# hflD (High frequency lysogenization protein HflD homolog), Pseudomonas aeruginosa [Q9I0L1]

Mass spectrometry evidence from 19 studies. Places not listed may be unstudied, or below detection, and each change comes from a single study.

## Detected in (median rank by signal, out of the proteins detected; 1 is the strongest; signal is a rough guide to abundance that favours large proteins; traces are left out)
* cultured cells (Pseudomonas aeruginosa with Pseudomonas phage WCHPA-P1)	#770 of 3400 (1 study)
* cultured cells (Pseudomonas aeruginosa with Pseudomonas phage phiKZ)	#1400 of 3000 (2 studies, 1100 to 1800)
* cultured cells	#1400 of 2800 (16 studies, middle half 1200 to 1500)
* intracellular in epithelial cells (Pseudomonas aeruginosa with Homo sapiens)	#2900 of 4200 (1 study)

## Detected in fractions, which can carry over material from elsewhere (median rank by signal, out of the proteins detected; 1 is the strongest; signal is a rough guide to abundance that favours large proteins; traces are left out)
* cultured cells, membranes	#930 of 3600 (1 study)